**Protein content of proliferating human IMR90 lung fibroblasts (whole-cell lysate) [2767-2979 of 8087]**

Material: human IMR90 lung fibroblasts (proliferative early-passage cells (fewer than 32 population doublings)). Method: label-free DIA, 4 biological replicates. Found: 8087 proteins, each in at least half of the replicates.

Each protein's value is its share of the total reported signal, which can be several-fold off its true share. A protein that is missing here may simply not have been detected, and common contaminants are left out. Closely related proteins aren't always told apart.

* ARHGEF10, Rho guanine nucleotide exchange factor 10; 32 ppm
* ALG1, Chitobiosyldiphosphodolichol beta-mannosyltransferase; 32 ppm
* DPP9, Dipeptidyl peptidase 9; 32 ppm
* PPP6R1, Serine/threonine-protein phosphatase 6 regulatory subunit 1; 32 ppm
* JAK1, Tyrosine-protein kinase JAK1; 32 ppm
* NDUFB3, NADH dehydrogenase [ubiquinone] 1 beta subcomplex subunit 3; 32 ppm
* RFK, Riboflavin kinase; 32 ppm
* PCID2, PCI domain-containing protein 2; 32 ppm
* CFAP20, Cilia- and flagella-associated protein 20; 32 ppm
* DENND10, DENN domain-containing protein 10; 32 ppm
* MRPS18A, Large ribosomal subunit protein mL66; 32 ppm
* PDHX, Pyruvate dehydrogenase protein X component, mitochondrial; 32 ppm
* UBE2H, Ubiquitin-conjugating enzyme E2 H; 32 ppm
* CLASP1, CLIP-associating protein 1; 32 ppm
* SPAG9, C-Jun-amino-terminal kinase-interacting protein 4; 32 ppm
* LUZP1, Leucine zipper protein 1; 32 ppm
* SPNS1, Protein spinster homolog 1; 32 ppm
* IPO8, Importin-8; 32 ppm
* WDR26, WD repeat-containing protein 26; 32 ppm
* MAPK12, Mitogen-activated protein kinase 12; 32 ppm
* GTF2E2, Transcription initiation factor IIE subunit beta; 32 ppm
* PDE12, 2',5'-phosphodiesterase 12; 32 ppm
* AGK, Acylglycerol kinase, mitochondrial; 32 ppm
* STRN, Striatin; 32 ppm
* TOMM22, Mitochondrial import receptor subunit TOM22 homolog; 32 ppm
* OTUD7B, OTU domain-containing protein 7B; 32 ppm
* LTN1, E3 ubiquitin-protein ligase listerin; 32 ppm
* MICAL2, [F-actin]-monooxygenase MICAL2; 32 ppm
* ASAP1, Arf-GAP with SH3 domain, ANK repeat and PH domain-containing protein 1; 32 ppm
* NDUFA11, NADH dehydrogenase [ubiquinone] 1 alpha subcomplex subunit 11; 32 ppm
* MIPEP, Mitochondrial intermediate peptidase; 32 ppm
* TMED1, Transmembrane emp24 domain-containing protein 1; 32 ppm
* GMPR2, GMP reductase 2; 32 ppm
* PI4K2A, Phosphatidylinositol 4-kinase type 2-alpha; 32 ppm
* MAP4K5, Mitogen-activated protein kinase kinase kinase kinase 5; 32 ppm
* CWC15, Spliceosome-associated protein CWC15 homolog; 32 ppm
* EPG5, Ectopic P granules protein 5 homolog; 32 ppm
* LZIC, Protein LZIC; 32 ppm
* CHST14, Carbohydrate sulfotransferase 14; 32 ppm
* TRAPPC2L, Trafficking protein particle complex subunit 2-like protein; 32 ppm
* NAPG, Gamma-soluble NSF attachment protein; 32 ppm
* SLC6A6, Sodium- and chloride-dependent taurine transporter; 32 ppm
* SPAG7, Sperm-associated antigen 7; 31 ppm
* ATP13A1, Endoplasmic reticulum transmembrane helix translocase; 31 ppm
* LSM14A, Protein LSM14 homolog A; 31 ppm
* OSGEP, tRNA N6-adenosine threonylcarbamoyltransferase; 31 ppm
* NHP2, H/ACA ribonucleoprotein complex subunit 2; 31 ppm
* EFL1, Elongation factor-like GTPase 1; 31 ppm
* SRC, Proto-oncogene tyrosine-protein kinase Src; 31 ppm
* KRT8, Keratin, type II cytoskeletal 8; 31 ppm
* MIB2, E3 ubiquitin-protein ligase MIB2; 31 ppm
* TM7SF2, Delta(14)-sterol reductase TM7SF2; 31 ppm, seen in 2 of 4
* MRPL45, Large ribosomal subunit protein mL45; 31 ppm
* SCO1, Protein SCO1 homolog, mitochondrial; 31 ppm
* NHERF2, Na(+)/H(+) exchange regulatory cofactor NHE-RF2; 31 ppm
* THYN1, Thymocyte nuclear protein 1; 31 ppm
* RBPMS, RNA-binding protein with multiple splicing; 31 ppm
* UBE3A, Ubiquitin-protein ligase E3A; 31 ppm
* RIPK1, Receptor-interacting serine/threonine-protein kinase 1; 31 ppm
* RABAC1, Prenylated Rab acceptor protein 1; 31 ppm
* EMC7, Endoplasmic reticulum membrane protein complex subunit 7; 31 ppm
* TMEM11, Transmembrane protein 11, mitochondrial; 31 ppm
* CLCN7, H(+)/Cl(-) exchange transporter 7; 31 ppm
* HMGCL, Hydroxymethylglutaryl-CoA lyase, mitochondrial; 31 ppm
* FOXK1, Forkhead box protein K1; 31 ppm
* DSE, Dermatan-sulfate epimerase; 31 ppm
* TARBP2, RISC-loading complex subunit TARBP2; 31 ppm
* WDR37, WD repeat-containing protein 37; 31 ppm
* EXOC1, Exocyst complex component 1; 31 ppm
* STX7, Syntaxin-7; 31 ppm
* HS1BP3, HCLS1-binding protein 3; 31 ppm
* MON2, Protein MON2 homolog; 31 ppm
* CBL, E3 ubiquitin-protein ligase CBL; 31 ppm
* FIS1, Mitochondrial fission 1 protein; 31 ppm
* GOLGA2, Golgin A2; 31 ppm
* PLXND1, Plexin-D1; 31 ppm
* KIFAP3, Kinesin-associated protein 3; 31 ppm
* UTP15, U3 small nucleolar RNA-associated protein 15 homolog; 31 ppm
* MRPL4, Large ribosomal subunit protein uL4m; 31 ppm
* MICU1, Calcium uptake protein 1, mitochondrial; 31 ppm
* TOM1L2, TOM1-like protein 2; 31 ppm
* ELAC2, Zinc phosphodiesterase ELAC protein 2; 31 ppm
* ERLEC1, Endoplasmic reticulum lectin 1; 31 ppm
* AACS, Acetoacetyl-CoA synthetase; 31 ppm
* PNN, Pinin; 31 ppm
* TTC1, Tetratricopeptide repeat protein 1; 31 ppm
* DSEL, Dermatan-sulfate epimerase-like protein; 31 ppm
* EXOC5, Exocyst complex component 5; 31 ppm
* BACE1, Beta-secretase 1; 31 ppm
* GET4, Golgi to ER traffic protein 4 homolog; 31 ppm
* SVIL, Supervillin; 31 ppm
* TACO1, Translational activator of cytochrome c oxidase 1; 31 ppm
* EXOC7, Exocyst complex component 7; 31 ppm
* NUDCD2, NudC domain-containing protein 2; 30 ppm
* MCMBP, Mini-chromosome maintenance complex-binding protein; 30 ppm
* SLC4A7, Sodium bicarbonate cotransporter 3; 30 ppm
* NEMF, Ribosome quality control complex subunit NEMF; 30 ppm
* CSTF3, Cleavage stimulation factor subunit 3; 30 ppm
* FRG1, Protein FRG1; 30 ppm
* ADPGK, ADP-dependent glucokinase; 30 ppm
* NRAS, GTPase NRas; 30 ppm
* DNAJC11, DnaJ homolog subfamily C member 11; 30 ppm
* ERGIC2, Endoplasmic reticulum-Golgi intermediate compartment protein 2; 30 ppm
* CDKN1A, Cyclin-dependent kinase inhibitor 1; 30 ppm
* POLG, DNA polymerase subunit gamma-1; 30 ppm
* PARN, Poly(A)-specific ribonuclease PARN; 30 ppm
* SH3D19, SH3 domain-containing protein 19; 30 ppm
* CYRIB, CYFIP-related Rac1 interactor B; 30 ppm
* COPS8, COP9 signalosome complex subunit 8; 30 ppm
* KDM1A, Lysine-specific histone demethylase 1A; 30 ppm
* COMMD8, COMM domain-containing protein 8; 30 ppm
* CASKIN2, Caskin-2; 30 ppm
* PACS1, Phosphofurin acidic cluster sorting protein 1; 30 ppm
* FZD2, Frizzled-2; 30 ppm
* TFAM, Transcription factor A, mitochondrial; 30 ppm
* CPSF1, Cleavage and polyadenylation specificity factor subunit 1; 30 ppm
* ARHGEF7, Rho guanine nucleotide exchange factor (GEF) 7, isoform CRA_f; 30 ppm
* PRKAG1, 5'-AMP-activated protein kinase subunit gamma-1; 30 ppm
* SGPP1, Sphingosine-1-phosphate phosphatase 1; 30 ppm
* EBNA1BP2, Probable rRNA-processing protein EBP2; 30 ppm
* SLC7A2, Cationic amino acid transporter 2; 30 ppm
* ILKAP, Integrin-linked kinase-associated serine/threonine phosphatase 2C; 30 ppm
* PVR, PVR cell adhesion molecule; 30 ppm
* TNFRSF1A, Tumor necrosis factor receptor superfamily member 1A; 30 ppm
* VMP1, Vacuole membrane protein 1; 30 ppm
* DDX28, Probable ATP-dependent RNA helicase DDX28; 30 ppm
* NEK9, Serine/threonine-protein kinase Nek9; 30 ppm
* OS9, Protein OS-9; 30 ppm
* COX7A2, Cytochrome c oxidase subunit 7A2, mitochondrial; 30 ppm
* EXOC3, Exocyst complex component 3; 30 ppm
* DYNC2H1, Cytoplasmic dynein 2 heavy chain 1; 30 ppm
* CZIB, CXXC motif containing zinc binding protein; 30 ppm
* ATP6V1D, V-type proton ATPase subunit D; 30 ppm
* CMTR1, Cap-specific mRNA (nucleoside-2'-O-)-methyltransferase 1; 30 ppm
* SLC35E1, Solute carrier family 35 member E1; 30 ppm
* OSBPL11, Oxysterol-binding protein-related protein 11; 30 ppm
* LAMA4, Laminin subunit alpha-4; 30 ppm
* PLPBP, Pyridoxal phosphate homeostasis protein; 30 ppm
* CCDC25, Coiled-coil domain-containing protein 25; 30 ppm
* GAPVD1, GTPase-activating protein and VPS9 domain-containing protein 1; 30 ppm
* TBL2, Transducin beta-like protein 2; 30 ppm
* TNFRSF10B, Tumor necrosis factor receptor superfamily member 10B; 30 ppm
* OSBPL5, Oxysterol-binding protein-related protein 5; 30 ppm
* CDK11B, cyclin-dependent kinase; 29 ppm
* PRPSAP1, Phosphoribosyl pyrophosphate synthase-associated protein 1; 29 ppm
* PLA2G7, Platelet-activating factor acetylhydrolase; 29 ppm
* DDX47, Probable ATP-dependent RNA helicase DDX47; 29 ppm
* ELP1, Elongator complex protein 1; 29 ppm
* EP400, E1A-binding protein p400; 29 ppm
* TMEM47, Transmembrane protein 47; 29 ppm
* ATP2B1, Plasma membrane calcium-transporting ATPase 1; 29 ppm
* RAD21, Double-strand-break repair protein rad21 homolog; 29 ppm
* ATL2, Atlastin-2; 29 ppm
* PPM1A, Protein phosphatase 1A; 29 ppm
* DCAF13, DDB1- and CUL4-associated factor 13; 29 ppm
* MRPS33, Small ribosomal subunit protein mS33; 29 ppm
* VPS13C, Intermembrane lipid transfer protein VPS13C; 29 ppm
* CPSF3, Cleavage and polyadenylation specificity factor subunit 3; 29 ppm
* SRGAP1, SLIT-ROBO Rho GTPase-activating protein 1; 29 ppm
* PEF1, Peflin; 29 ppm
* WASH3P/WASH2P, Putative WAS protein family homolog 3; 29 ppm
* CD320, CD320 antigen; 29 ppm
* RWDD1, RWD domain-containing protein 1; 29 ppm
* SPTY2D1, Protein SPT2 homolog; 29 ppm
* NOL11, Nucleolar protein 11; 29 ppm
* EXD2, Exonuclease 3'-5' domain-containing protein 2; 29 ppm
* CAVIN2, Caveolae-associated protein 2; 29 ppm
* RFC5, Replication factor C subunit 5; 29 ppm
* VPS35L, VPS35 endosomal protein-sorting factor-like; 29 ppm
* RBM26, RNA-binding protein 26; 29 ppm
* TRNT1, CCA tRNA nucleotidyltransferase 1, mitochondrial; 29 ppm
* LPCAT2, Lysophosphatidylcholine acyltransferase 2; 29 ppm
* SCYL2, SCY1-like protein 2; 29 ppm
* TP53BP2, Apoptosis-stimulating of p53 protein 2; 29 ppm
* IFT25, Intraflagellar transport protein 25 homolog; 29 ppm
* SPRYD7, SPRY domain-containing protein 7; 29 ppm
* KIF2A, Kinesin-like protein KIF2A; 29 ppm
* SLC35F6, Solute carrier family 35 member F6; 29 ppm
* DCTN5, Dynactin subunit 5; 29 ppm
* NUDT3, Diphosphoinositol polyphosphate phosphohydrolase 1; 29 ppm
* YIPF6, Protein YIPF6; 29 ppm
* MEPCE, 7SK snRNA methylphosphate capping enzyme; 29 ppm
* HSPA12A, Heat shock 70 kDa protein 12A; 29 ppm
* UGGT2, UDP-glucose:glycoprotein glucosyltransferase 2; 29 ppm
* SUMF2, Inactive C-alpha-formylglycine-generating enzyme 2; 29 ppm
* ZW10, Centromere/kinetochore protein zw10 homolog; 29 ppm
* DEGS1, Sphingolipid delta(4)-desaturase DES1; 29 ppm
* RBM27, RNA-binding protein 27; 29 ppm
* WDR36, WD repeat-containing protein 36; 29 ppm
* MAN2A1, Alpha-mannosidase 2; 29 ppm
* RBFOX2, RNA binding protein fox-1 homolog 2; 29 ppm
* OCRL, Inositol polyphosphate 5-phosphatase OCRL; 29 ppm
* MRPS24, Small ribosomal subunit protein uS3m; 29 ppm
* UTP4, U3 small nucleolar RNA-associated protein 4 homolog; 29 ppm
* ANKMY2, Ankyrin repeat and MYND domain-containing protein 2; 29 ppm
* MRPS23, Small ribosomal subunit protein mS23; 29 ppm
* SNW1, SNW domain-containing protein 1; 29 ppm
* TBC1D23, TBC1 domain family member 23; 29 ppm
* SLC23A2, Solute carrier family 23 member 2; 29 ppm
* CHRM2, Muscarinic acetylcholine receptor M2; 29 ppm
* CALCOCO2, Calcium-binding and coiled-coil domain-containing protein 2; 29 ppm
* HDGFL3, Hepatoma-derived growth factor-related protein 3; 29 ppm
* SUPT4H1, Transcription elongation factor SPT4; 29 ppm
* PCK2, Phosphoenolpyruvate carboxykinase [GTP], mitochondrial; 29 ppm
* CHAF1B, Chromatin assembly factor 1 subunit B; 29 ppm
* RAVER1, Ribonucleoprotein PTB-binding 1; 29 ppm
* LGALS8, Galectin-8; 29 ppm
* SYNJ2, Synaptojanin-2; 29 ppm
* ECHDC1, Ethylmalonyl-CoA decarboxylase; 29 ppm
* TOR4A, Torsin-4A; 29 ppm
* POLR1E, DNA-directed RNA polymerase I subunit RPA49; 28 ppm
* PRKCI, Protein kinase C iota type; 28 ppm
* NOC3L, Nucleolar complex protein 3 homolog; 28 ppm